# A0A286ZNH4 (Ig-like domain-containing protein) in Sus scrofa

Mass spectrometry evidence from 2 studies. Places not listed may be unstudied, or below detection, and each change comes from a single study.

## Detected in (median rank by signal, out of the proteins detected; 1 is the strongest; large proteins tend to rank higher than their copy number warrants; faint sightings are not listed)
- breast; #15 of 2200 (1 study)
- blood serum; #120 of 320 (1 study)

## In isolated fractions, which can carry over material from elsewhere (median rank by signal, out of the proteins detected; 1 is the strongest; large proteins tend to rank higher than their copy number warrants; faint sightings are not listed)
- breast, decellularized extracellular matrix; #95 of 1300 (1 study)